dars-1, Aspartate--tRNA ligase, cytoplasmic in Caenorhabditis elegans

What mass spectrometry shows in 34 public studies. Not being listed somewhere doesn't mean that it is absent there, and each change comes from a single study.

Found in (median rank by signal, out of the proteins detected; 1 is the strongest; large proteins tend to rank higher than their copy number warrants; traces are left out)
* whole animal: rank 220 of 4700 (4 studies, 190 to 260)
* dauer larva: rank 250 of 3100 (1 study)
* L4 larva: rank 300 of 3800 (2 studies, 290 to 320)
* embryo: rank 220 of 1900 (1 study)
* gonad: rank 260 of 2500 (1 study)
* larva: rank 340 of 3300 (1 study)
* whole body: rank 430 of 4900 (10 studies, middle half 320 to 630)
* young adult: rank 340 of 3000 (4 studies, 110 to 530)
* whole organism: rank 390 of 3800 (7 studies, 350 to 760)
* gravid adult: rank 380 of 3400 (1 study)
* whole worm: rank 310 of 1400 (1 study)
* intestine: rank 440 of 2100 (1 study)
* adult worm: rank 460 of 2100 (1 study)
* germline: rank 280 of 720 (1 study)

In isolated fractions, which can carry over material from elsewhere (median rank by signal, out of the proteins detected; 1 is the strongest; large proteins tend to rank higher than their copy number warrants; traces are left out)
* whole-animal lysate, insoluble fraction: rank 170 of 2700 (1 study)
* whole animal, insoluble fraction: rank 330 of 3900 (1 study)
* L4 larva, mitochondria: rank 540 of 5900 (1 study)
* whole-animal lysate, soluble fraction: rank 460 of 4000 (1 study)
* whole animal, polysomes: rank 400 of 2900 (1 study)

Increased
* day 6 vs day 0, wild type — insoluble protein aggregates from Caenorhabditis elegans — 1.5-fold (n=3)

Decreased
* rpn-6 RNAi vs empty vector RNAi — whole day 5 adult Caenorhabditis elegans worms — 1.8-fold (n=3)

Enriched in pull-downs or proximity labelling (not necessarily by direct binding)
* UV-crosslinked vs non-crosslinked oligo(dT) capture, wild type — oligo(dT) pull-downs from young adult wild-type Caenorhabditis elegans worms — 14-fold (n=2)

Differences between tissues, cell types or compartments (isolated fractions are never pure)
* gonad vs intestine, single-worm tissue — Caenorhabditis elegans — 1.6-fold higher (n=6)
* gonad vs intestine, tissue pooled from five worms — Caenorhabditis elegans — 1.6-fold higher (n=4)
* gonad vs intestine — Caenorhabditis elegans — 14-fold higher (n=3)